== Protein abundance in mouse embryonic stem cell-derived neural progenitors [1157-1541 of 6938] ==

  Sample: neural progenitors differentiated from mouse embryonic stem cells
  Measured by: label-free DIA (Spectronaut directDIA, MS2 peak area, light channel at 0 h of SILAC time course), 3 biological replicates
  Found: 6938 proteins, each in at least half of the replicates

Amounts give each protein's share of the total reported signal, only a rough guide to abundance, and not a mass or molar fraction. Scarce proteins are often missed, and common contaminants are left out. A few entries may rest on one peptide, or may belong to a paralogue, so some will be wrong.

Signal recognition particle subunit SRP54 (Srp54): 0.015%; Serpin H1 (Serpinh1): 0.015%; Enoyl-CoA hydratase, mitochondrial (Echs1): 0.015%; Epidermal growth factor receptor substrate 15-like 1 (Eps15l1): 0.015%; Sorting and assembly machinery component 50 homolog (Samm50): 0.015%; Protein FAM136A (Fam136a): 0.015%; Four and a half LIM domains protein 1 (Fhl1): 0.015%; U3 small nucleolar ribonucleoprotein protein IMP4 (Imp4): 0.015%; ATP synthase F(0) complex subunit g, mitochondrial (Atp5mg): 0.015%; Luc7-like protein 3 (Luc7l3): 0.015%; Copine-3 (Cpne3): 0.015%; Lysosome-associated membrane glycoprotein 1 (Lamp1): 0.015%.
Ribosome production factor 2 homolog (Rpf2): 0.015%; WD40 repeat-containing protein SMU1 (Smu1): 0.015%; Importin-9 (Ipo9): 0.015%; Sphingomyelin phosphodiesterase 2 (Smpd2): 0.015%; Endoplasmic reticulum junction formation protein lunapark (Lnpk): 0.015%; Ran-binding protein 3 (Ranbp3): 0.015%; Cytoskeleton-associated protein 4 (Ckap4): 0.015%; Protein canopy homolog 2 (Cnpy2): 0.015%; Ras-related protein Rab-6A (Rab6a): 0.015%; Trifunctional enzyme subunit beta, mitochondrial (Hadhb): 0.015%; Vacuolar protein sorting-associated protein 26A (Vps26a): 0.015%; CCHC-type zinc finger nucleic acid binding protein (Cnbp): 0.015%.
Phospholipase A-2-activating protein (Plaa): 0.015%; Histone chaperone ASF1B (Asf1b): 0.014%; Peptidyl-prolyl cis-trans isomerase FKBP5 (Fkbp5): 0.014%; Sorting nexin-6 (Snx6): 0.014%; AP-1 complex subunit mu-1 (Ap1m1): 0.014%; Transmembrane protein 43 (Tmem43): 0.014%; Nuclear envelope pore membrane protein POM 121 (Pom121): 0.014%; Signal recognition particle subunit SRP68 (Srp68): 0.014%; Cell cycle and apoptosis regulator protein 2 (Ccar2): 0.014%; Reticulon-3 (Rtn3): 0.014%; Sorting nexin-2 (Snx2): 0.014%; Succinate--CoA ligase [ADP/GDP-forming] subunit alpha, mitochondrial (Suclg1): 0.014%.
Isochorismatase domain-containing protein 1 (Isoc1): 0.014%; Prefoldin subunit 6 (Pfdn6): 0.014%; Beta-catenin-like protein 1 (Ctnnbl1): 0.014%; Pleiotropic regulator 1 (Plrg1): 0.014%; Pre-mRNA-splicing factor RBM22 (Rbm22): 0.014%; DnaJ homolog subfamily C member 10 (Dnajc10): 0.014%; H/ACA ribonucleoprotein complex subunit 2 (Nhp2): 0.014%; N-alpha-acetyltransferase 10 (Naa10): 0.014%; Alpha-aminoadipic semialdehyde dehydrogenase (Aldh7a1): 0.014%; Rho GTPase-activating protein 1 (Arhgap1): 0.014%; 60S ribosome subunit biogenesis protein NIP7 homolog (Nip7): 0.014%; 3-hydroxyacyl-CoA dehydrogenase type-2 (Hsd17b10): 0.014%.
Ras-related protein Rab-18 (Rab18): 0.014%; Cytoskeleton-associated protein 5 (Ckap5): 0.014%; Amine oxidase [flavin-containing] A (Maoa): 0.014%; Electron transfer flavoprotein subunit beta (Etfb): 0.014%; Ribonucleoprotein PTB-binding 1 (Raver1): 0.014%; Platelet-activating factor acetylhydrolase IB subunit beta (Pafah1b1): 0.014%; WD repeat and HMG-box DNA-binding protein 1 (Wdhd1): 0.014%; Threonine--tRNA ligase 2, cytoplasmic (Tars3): 0.014%; Cyclin-dependent kinase 11B (Cdk11b): 0.014%; Anaphase-promoting complex subunit 16 (Anapc16): 0.014%; Vesicle-associated membrane protein 3 (Vamp3): 0.014%; Small ribosomal subunit protein mS39 (Ptcd3): 0.014%.
Ribosome biogenesis protein WDR12 (Wdr12): 0.014%; Ribonucleoside-diphosphate reductase subunit M2 (Rrm2): 0.014%; Probable ATP-dependent RNA helicase DDX56 (Ddx56): 0.014%; Sister chromatid cohesion protein PDS5 homolog B (Pds5b): 0.014%; Acidic leucine-rich nuclear phosphoprotein 32 family member E (Anp32e): 0.014%; 2-iminobutanoate/2-iminopropanoate deaminase (Rida): 0.014%; Elongin-C (Eloc): 0.014%; Protein phosphatase 1 regulatory subunit 7 (Ppp1r7): 0.014%; Talin-1 (Tln1): 0.014%; Aminoacyl tRNA synthase complex-interacting multifunctional protein 2 (Aimp2): 0.014%; Heterochromatin protein 1-binding protein 3 (Hp1bp3): 0.014%; Ubiquitin-associated protein 2-like (Ubap2l): 0.014%.
RNA cytidine acetyltransferase (Nat10): 0.014%; HEAT repeat-containing protein 3 (Heatr3): 0.014%; Band 4.1-like protein 2 (Epb41l2): 0.014%; Polyglutamine-binding protein 1 (Pqbp1): 0.014%; 7-dehydrocholesterol reductase (Dhcr7): 0.014%; X-ray repair cross-complementing protein 5 (Xrcc5): 0.014%; U3 small nucleolar RNA-associated protein 4 homolog (Utp4): 0.014%; Protein transport protein Sec31A (Sec31a): 0.014%; U4/U6 small nuclear ribonucleoprotein Prp4 (Prpf4): 0.014%; Glyoxylate reductase/hydroxypyruvate reductase (Grhpr): 0.014%; Cleavage and polyadenylation specificity factor subunit 3 (Cpsf3): 0.014%; ATP-binding cassette sub-family F member 1 (Abcf1): 0.014%.
5'-3' exoribonuclease 2 (Xrn2): 0.014%; Pre-mRNA-splicing factor 38A (Prpf38a): 0.014%; Mannosyl-oligosaccharide glucosidase (Mogs): 0.014%; Importin-4 (Ipo4): 0.014%; Translation initiation factor eIF2B subunit delta (Eif2b4): 0.014%; Porphobilinogen deaminase (Hmbs): 0.014%; ATP-dependent 6-phosphofructokinase, platelet type (Pfkp): 0.014%; 28 kDa heat- and acid-stable phosphoprotein (Pdap1): 0.014%; Mitochondrial import receptor subunit TOM20 homolog (Tomm20): 0.014%; Sorting nexin-12 (Snx12): 0.014%; ATP-dependent Clp protease proteolytic subunit, mitochondrial (Clpp): 0.014%; Protein scribble homolog (Scrib): 0.014%.
Annexin A7 (Anxa7): 0.014%; ADP-ribosylation factor-like protein 8B (Arl8b): 0.014%; Dual specificity mitogen-activated protein kinase kinase 6 (Map2k6): 0.014%; COP9 signalosome complex subunit 7a (Cops7a): 0.014%; Nuclear pore complex protein Nup107 (Nup107): 0.014%; PDZ and LIM domain protein 7 (Pdlim7): 0.014%; Superkiller complex protein 8 (Skic8): 0.014%; Nuclear RNA export factor 1 (Nxf1): 0.014%; Mortality factor 4-like protein 2 (Morf4l2): 0.013%; Ubiquitin-fold modifier 1 (Ufm1): 0.013%; Delta-1-pyrroline-5-carboxylate dehydrogenase, mitochondrial (Aldh4a1): 0.013%; Charged multivesicular body protein 1a (Chmp1a): 0.013%.
Golgi membrane protein 1 (Golm1): 0.013%; MOB kinase activator 1A (Mob1a): 0.013%; AP-2 complex subunit alpha-2 (Ap2a2): 0.013%; Cytochrome c oxidase subunit 7C, mitochondrial (Cox7c): 0.013%; Protein dpy-30 homolog (Dpy30): 0.013%; Partner of Y14 and mago (Pym1): 0.013%; Catalase (Cat): 0.013%; Charged multivesicular body protein 4b (Chmp4b): 0.013%; Argininosuccinate synthase (Ass1): 0.013%; Cleavage and polyadenylation specificity factor subunit 7 (Cpsf7): 0.013%; Hepatoma-derived growth factor-related protein 2 (Hdgfl2): 0.013%; U1 small nuclear ribonucleoprotein C (Snrpc): 0.013%.
DNA (cytosine-5)-methyltransferase 3A (Dnmt3a): 0.013%; Acyl-CoA (8-3)-desaturase (Fads1): 0.013%; Mitochondrial-processing peptidase subunit alpha (Pmpca): 0.013%; AT-rich interactive domain-containing protein 1A (Arid1a): 0.013%; DAZ-associated protein 1 (Dazap1): 0.013%; NAD-dependent malic enzyme, mitochondrial (Me2): 0.013%; Cytochrome c oxidase subunit 6C (Cox6c): 0.013%; Ribosomal protein eL22-like 1 (Rpl22l1): 0.013%; V-type proton ATPase subunit G 1 (Atp6v1g1): 0.013%; Coatomer subunit gamma-2 (Copg2): 0.013%; YTH domain-containing protein 1 (Ythdc1): 0.013%; Complex I assembly factor ACAD9, mitochondrial (Acad9): 0.013%.
Ubiquitin carboxyl-terminal hydrolase isozyme L3 (Uchl3): 0.013%; Nuclear pore complex protein Nup160 (Nup160): 0.013%; Ribosomal RNA small subunit methyltransferase NEP1 (Emg1): 0.013%; Chromobox protein homolog 1 (Cbx1): 0.013%; ADP-ribosylation factor-like protein 2 (Arl2): 0.013%; Protein SON (Son): 0.013%; Translin (Tsn): 0.013%; Microtubule-actin cross-linking factor 1, isoforms 1/2/3/4 (Macf1): 0.013%; Alpha-taxilin (Txlna): 0.013%; IST1 homolog (Ist1): 0.013%; Emerin (Emd): 0.013%; Protein transport protein Sec61 subunit alpha isoform 2 (Sec61a2): 0.013%.
Probable arginine--tRNA ligase, mitochondrial (Rars2): 0.013%; Y-box-binding protein 3 (Ybx3): 0.013%; Transcriptional repressor p66 alpha (Gatad2a): 0.013%; Protein LTV1 homolog (Ltv1): 0.013%; Trafficking protein particle complex subunit 3 (Trappc3): 0.013%; Ubiquitin recognition factor in ER-associated degradation protein 1 (Ufd1): 0.013%; CD2 antigen cytoplasmic tail-binding protein 2 (Cd2bp2): 0.013%; Ras GTPase-activating-like protein IQGAP1 (Iqgap1): 0.013%; Transportin-3 (Tnpo3): 0.013%; NADH dehydrogenase [ubiquinone] 1 alpha subcomplex subunit 10, mitochondrial (Ndufa10): 0.013%; 17S U2 SnRNP complex component HTATSF1 (Htatsf1): 0.013%; Importin-11 (Ipo11): 0.013%.
Transcription factor SOX-21 (Sox21): 0.013%; DNA-directed RNA polymerases I, II, and III subunit RPABC2 (Polr2f): 0.013%; Dual E2 ubiquitin-conjugating enzyme/E3 ubiquitin-protein ligase BIRC6 (Birc6): 0.013%; Coatomer subunit gamma-1 (Copg1): 0.013%; Ubiquitin carboxyl-terminal hydrolase 9X (Usp9x): 0.013%; DNA repair protein XRCC1 (Xrcc1): 0.013%; CCA tRNA nucleotidyltransferase 1, mitochondrial (Trnt1): 0.013%; Transducin beta-like protein 3 (Tbl3): 0.013%; Small subunit processome component 20 homolog (Utp20): 0.013%; Procollagen galactosyltransferase 1 (Colgalt1): 0.013%; Glutaminase kidney isoform, mitochondrial (Gls): 0.013%; Sorcin (Sri): 0.013%.
Nuclear pore complex protein Nup50 (Nup50): 0.013%; Pre-rRNA-processing protein TSR1 homolog (Tsr1): 0.013%; NADH dehydrogenase [ubiquinone] 1 beta subcomplex subunit 11, mitochondrial (Ndufb11): 0.013%; Peptidylprolyl isomerase domain and WD repeat-containing protein 1 (Ppwd1): 0.013%; Ubiquitin-associated protein 2 (Ubap2): 0.013%; Activated RNA polymerase II transcriptional coactivator p15 (Sub1): 0.013%; Coronin-1B (Coro1b): 0.013%; Microtubule-associated protein 4 (Map4): 0.013%; Ras-related protein Ral-A (Rala): 0.013%; Transmembrane 9 superfamily member 4 (Tm9sf4): 0.013%; Proteasome subunit beta type-4 (Psmb4): 0.013%; NADH dehydrogenase [ubiquinone] iron-sulfur protein 2, mitochondrial (Ndufs2): 0.013%.
Thioredoxin domain-containing protein 9 (Txndc9): 0.013%; RNA 3'-terminal phosphate cyclase-like protein (Rcl1): 0.013%; Cytochrome c oxidase subunit 7A2, mitochondrial (Cox7a2): 0.013%; Cullin-1 (Cul1): 0.013%; AP-2 complex subunit alpha-1 (Ap2a1): 0.013%; Elongation factor G, mitochondrial (Gfm1): 0.013%; Eukaryotic translation initiation factor 1 (Eif1): 0.013%; Neural cell adhesion molecule 1 (Ncam1): 0.013%; NADH dehydrogenase [ubiquinone] 1 beta subcomplex subunit 3 (Ndufb3): 0.013%; Clathrin interactor 1 (Clint1): 0.013%; Protein DDI1 homolog 2 (Ddi2): 0.013%; DBIRD complex subunit ZNF326 (Znf326): 0.012%.
Putative RNA-binding protein Luc7-like 2 (Luc7l2): 0.012%; Sorting nexin-5 (Snx5): 0.012%; ER membrane protein complex subunit 8 (Emc8): 0.012%; Ribosome biogenesis protein BOP1 (Bop1): 0.012%; Sepiapterin reductase (Spr): 0.012%; Protein Dr1 (Dr1): 0.012%; Mitochondrial import receptor subunit TOM40 homolog (Tomm40): 0.012%; Sal-like protein 4 (Sall4): 0.012%; WD repeat-containing protein 5 (Wdr5): 0.012%; G-rich sequence factor 1 (Grsf1): 0.012%; Medium-chain specific acyl-CoA dehydrogenase, mitochondrial (Acadm): 0.012%; V-type proton ATPase subunit d 1 (Atp6v0d1): 0.012%.
Proteasome adapter and scaffold protein ECM29 (Ecpas): 0.012%; Aspartyl/asparaginyl beta-hydroxylase (Asph): 0.012%; Poly [ADP-ribose] polymerase 1 (Parp1): 0.012%; Omega-amidase NIT2 (Nit2): 0.012%; Cleavage and polyadenylation specificity factor subunit 2 (Cpsf2): 0.012%; 2-aminoethanethiol dioxygenase (Ado): 0.012%; Adenylyltransferase and sulfurtransferase MOCS3 (Mocs3): 0.012%; Endoplasmic reticulum resident protein 44 (Erp44): 0.012%; Catenin beta-1 (Ctnnb1): 0.012%; Large ribosomal subunit protein uL24m (Mrpl24): 0.012%; Endoplasmic reticulum-Golgi intermediate compartment protein 1 (Ergic1): 0.012%; Large ribosomal subunit protein uL30-like 1 (Rpl7l1): 0.012%.
BOS complex subunit NCLN (Ncln): 0.012%; Armadillo repeat-containing protein 10 (Armc10): 0.012%; RNA-binding protein 10 (Rbm10): 0.012%; WD repeat-containing protein 43 (Wdr43): 0.012%; Serine/threonine-protein kinase N2 (Pkn2): 0.012%; Cytoplasmic FMR1-interacting protein 1 (Cyfip1): 0.012%; ATP-dependent RNA helicase DDX54 (Ddx54): 0.012%; Echinoderm microtubule-associated protein-like 4 (Eml4): 0.012%; RNA-binding protein PNO1 (Pno1): 0.012%; Aldo-keto reductase family 1 member A1 (Akr1a1): 0.012%; Protein PRRC2A (Prrc2a): 0.012%; Filamin-B (Flnb): 0.012%.
REST corepressor 2 (Rcor2): 0.012%; NADH dehydrogenase [ubiquinone] 1 beta subcomplex subunit 2, mitochondrial (Ndufb2): 0.012%; Protein SEC13 homolog (Sec13): 0.012%; NIF3-like protein 1 (Nif3l1): 0.012%; Tubulin beta-2B chain (Tubb2b): 0.012%; Phosphoserine phosphatase (Psph): 0.012%; Peroxiredoxin-5, mitochondrial (Prdx5): 0.012%; Protein MON2 homolog (Mon2): 0.012%; Chromatin target of PRMT1 protein (Chtop): 0.012%; Phospholipid hydroperoxide glutathione peroxidase GPX4 (Gpx4): 0.012%; Bromodomain-containing protein 4 (Brd4): 0.012%; Sigma non-opioid intracellular receptor 1 (Sigmar1): 0.012%.
Probable ATP-dependent RNA helicase DDX20 (Ddx20): 0.012%; H/ACA ribonucleoprotein complex subunit 3 (Nop10): 0.012%; Transforming protein RhoA (Rhoa): 0.012%; Tight junction protein 1 (Tjp1): 0.012%; Vacuolar protein-sorting-associated protein 25 (Vps25): 0.012%; Guanine nucleotide-binding protein G(s) subunit alpha isoforms short (Gnas): 0.012%; Nuclear pore glycoprotein p62 (Nup62): 0.012%; Glutathione S-transferase Mu 2 (Gstm2): 0.012%; Serine/arginine-rich splicing factor 9 (Srsf9): 0.012%; BRI3-binding protein (Bri3bp): 0.012%; Complement component 1 Q subcomponent-binding protein, mitochondrial (C1qbp): 0.012%; Signal recognition particle receptor subunit beta (Srprb): 0.012%.
A-kinase anchor protein 8 (Akap8): 0.012%; Eukaryotic translation elongation factor 1 epsilon-1 (Eef1e1): 0.012%; Methylosome subunit pICln (Clns1a): 0.012%; E3 ubiquitin-protein ligase HUWE1 (Huwe1): 0.012%; Sister chromatid cohesion protein PDS5 homolog A (Pds5a): 0.012%; WD repeat-containing protein 82 (Wdr82): 0.012%; Superoxide dismutase [Mn], mitochondrial (Sod2): 0.012%; KRR1 small subunit processome component homolog (Krr1): 0.012%; DNA-directed RNA polymerases I, II, and III subunit RPABC5 (Polr2l): 0.012%; DBF4-type zinc finger-containing protein 2 homolog (Zdbf2): 0.012%; Enolase-phosphatase E1 (Enoph1): 0.012%; Acyl-CoA 6-desaturase (Fads2): 0.012%.
Mitochondrial import inner membrane translocase subunit Tim8 B (Timm8b): 0.012%; Gamma-enolase (Eno2): 0.012%; Kinesin-like protein KIF2C (Kif2c): 0.012%; Programmed cell death protein 10 (Pdcd10): 0.012%; Mitochondrial import inner membrane translocase subunit Tim17-B (Timm17b): 0.012%; NADH dehydrogenase [ubiquinone] 1 subunit C2 (Ndufc2): 0.012%; Splicing factor 3A subunit 2 (Sf3a2): 0.012%; Cullin-2 (Cul2): 0.012%; Glutamine synthetase (Glul): 0.012%; Prefoldin subunit 3 (Vbp1): 0.012%; Alsin (Als2): 0.012%; SWI/SNF-related matrix-associated actin-dependent regulator of chromatin subfamily A member 1 (Smarca1): 0.012%.
DNA polymerase alpha subunit B (Pola2): 0.012%; Large ribosomal subunit protein eL37 (Rpl37): 0.012%; C-terminal-binding protein 1 (Ctbp1): 0.012%; Swi5-dependent recombination DNA repair protein 1 homolog (Sfr1): 0.012%; High mobility group nucleosome-binding domain-containing protein 5 (Hmgn5): 0.012%; BOS complex subunit NOMO1 (Nomo1): 0.012%; Dolichyl-diphosphooligosaccharide--protein glycosyltransferase subunit DAD1 (Dad1): 0.012%; V-type proton ATPase subunit F (Atp6v1f): 0.012%; PSME3-interacting protein (Psme3ip1): 0.012%; Eukaryotic translation initiation factor 1b (Eif1b): 0.012%; Tight junction protein 2 (Tjp2): 0.012%; Nucleolar protein 11 (Nol11): 0.012%.
Tumor protein D54 (Tpd52l2): 0.012%; Inosine triphosphate pyrophosphatase (Itpa): 0.012%; Cleavage and polyadenylation specificity factor subunit 1 (Cpsf1): 0.012%; Alkyldihydroxyacetonephosphate synthase, peroxisomal (Agps): 0.012%; Fermitin family homolog 2 (Fermt2): 0.011%; CAAX prenyl protease 1 homolog (Zmpste24): 0.011%; Paired amphipathic helix protein Sin3a (Sin3a): 0.011%; RNA-binding protein 15 (Rbm15): 0.011%; Cell division cycle protein 16 homolog (Cdc16): 0.011%; Zinc finger Ran-binding domain-containing protein 2 (Zranb2): 0.011%; Cation-dependent mannose-6-phosphate receptor (M6pr): 0.011%; SWI/SNF-related matrix-associated actin-dependent regulator of chromatin subfamily E member 1 (Smarce1): 0.011%.
Retinal dehydrogenase 2 (Aldh1a2): 0.011%; E3 ubiquitin-protein ligase UHRF2 (Uhrf2): 0.011%; Isoleucine--tRNA ligase, mitochondrial (Iars2): 0.011%; Ribosomal biogenesis protein LAS1L (Las1l): 0.011%; Transcription elongation factor SPT5 (Supt5h): 0.011%; V-type proton ATPase subunit H (Atp6v1h): 0.011%; Host cell factor 2 (Hcfc2): 0.011%; Something about silencing protein 10 (Utp3): 0.011%; Cleavage stimulation factor subunit 3 (Cstf3): 0.011%; Exportin-7 (Xpo7): 0.011%; Glycerol-3-phosphate phosphatase (Pgp): 0.011%; Cytochrome b5 (Cyb5a): 0.011%.
U3 small nucleolar RNA-associated protein 18 homolog (Utp18): 0.011%; Nucleoporin NUP35 (Nup35): 0.011%; Myotrophin (Mtpn): 0.011%; Apoptosis-inducing factor 1, mitochondrial (Aifm1): 0.011%; Tricarboxylate transport protein, mitochondrial (Slc25a1): 0.011%; Nuclear pore complex protein Nup54 (Nup54): 0.011%; Microfibrillar-associated protein 1A (Mfap1a/Mfap1b): 0.011%; Interferon-inducible double-stranded RNA-dependent protein kinase activator A (Prkra): 0.011%; ATP synthase F(1) complex subunit epsilon, mitochondrial (Atp5f1e): 0.011%; Tubulin gamma-1 chain (Tubg1): 0.011%; Transmembrane protein 33 (Tmem33): 0.011%; Ankyrin repeat domain-containing protein 17 (Ankrd17): 0.011%.
Phospholysine phosphohistidine inorganic pyrophosphate phosphatase (Lhpp): 0.011%; Pericentriolar material 1 protein (Pcm1): 0.011%; Eukaryotic translation initiation factor 6 (Eif6): 0.011%; La-related protein 7 (Larp7): 0.011%; Heterogeneous nuclear ribonucleoprotein L-like (Hnrnpll): 0.011%; Set1/Ash2 histone methyltransferase complex subunit ASH2 (Ash2l): 0.011%; Sterol carrier protein 2 (Scp2): 0.011%; Ras-related protein Rab-8A (Rab8a): 0.011%; Zinc finger CCCH domain-containing protein 18 (Zc3h18): 0.011%; Reactive oxygen species modulator 1 (Romo1): 0.011%; Activity-dependent neuroprotector homeobox protein (Adnp): 0.011%; Alanyl-tRNA editing protein Aarsd1 (Aarsd1): 0.011%.
Ubiquinone biosynthesis monooxygenase COQ6, mitochondrial (Coq6): 0.011%; Actin-related protein 2/3 complex subunit 1B (Arpc1b): 0.011%; Sideroflexin-1 (Sfxn1): 0.011%; Nucleobindin-1 (Nucb1): 0.011%; Glutathione S-transferase omega-1 (Gsto1): 0.011%; UMP-CMP kinase (Cmpk1): 0.011%; Periodic tryptophan protein 2 homolog (Pwp2): 0.011%; E3 ubiquitin-protein ligase CHIP (Stub1): 0.011%; NADH dehydrogenase [ubiquinone] iron-sulfur protein 3, mitochondrial (Ndufs3): 0.011%; U4/U6.U5 tri-snRNP-associated protein 1 (Sart1): 0.011%; Protein LSM12 (Lsm12): 0.011%; Structural maintenance of chromosomes flexible hinge domain-containing protein 1 (Smchd1): 0.011%.
Nuclear receptor subfamily 6 group A member 1 (Nr6a1): 0.011%; Delta-aminolevulinic acid dehydratase (Alad): 0.011%; Serine/threonine-protein phosphatase 4 catalytic subunit (Ppp4c): 0.011%; Transcription elongation factor SPT6 (Supt6h): 0.011%; Amyloid protein-binding protein 2 (Appbp2): 0.011%; Calcium load-activated calcium channel (Tmco1): 0.011%; Nuclear receptor coactivator 5 (Ncoa5): 0.011%; Bystin (Bysl): 0.011%; Developmentally-regulated GTP-binding protein 1 (Drg1): 0.011%; RNA-binding protein 28 (Rbm28): 0.011%; DNA (cytosine-5)-methyltransferase 3B (Dnmt3b): 0.011%; Dihydropteridine reductase (Qdpr): 0.011%.
N-alpha-acetyltransferase 25, NatB auxiliary subunit (Naa25): 0.011%; Protein disulfide-isomerase TMX3 (Tmx3): 0.011%; NEDD8-activating enzyme E1 regulatory subunit (Nae1): 0.011%; Sentrin-specific protease 3 (Senp3): 0.011%; DCC-interacting protein 13-alpha (Appl1): 0.011%; Clustered mitochondria protein homolog (Cluh): 0.011%; SWI/SNF-related matrix-associated actin-dependent regulator of chromatin subfamily D member 1 (Smarcd1): 0.011%; Tudor-interacting repair regulator protein (Nudt16l1): 0.011%; Phosphatidylinositol transfer protein beta isoform (Pitpnb): 0.011%; B-cell receptor-associated protein 31 (Bcap31): 0.011%; Protein phosphatase methylesterase 1 (Ppme1): 0.011%; DNA-directed RNA polymerases I, II, and III subunit RPABC4 (Polr2k): 0.011%.
Condensin complex subunit 2 (Ncaph): 0.011%; Integrator complex subunit 11 (Ints11): 0.011%; CCAAT/enhancer-binding protein zeta (Cebpz): 0.011%; Small ribosomal subunit protein bS16m (Mrps16): 0.011%; Spermine synthase (Sms): 0.011%; Cohesin subunit SA-2 (Stag2): 0.011%; Ras-related protein R-Ras2 (Rras2): 0.011%; Small ribosomal subunit protein mS27 (Mrps27): 0.011%; RRP15-like protein (Rrp15): 0.011%; Nucleus accumbens-associated protein 1 (Nacc1): 0.011%; Mitochondrial import receptor subunit TOM5 homolog (Tomm5): 0.011%; tRNA (guanine(6)-N(2))-methyltransferase THUMP3 (Thumpd3): 0.011%.
NudC domain-containing protein 1 (Nudcd1): 0.011%.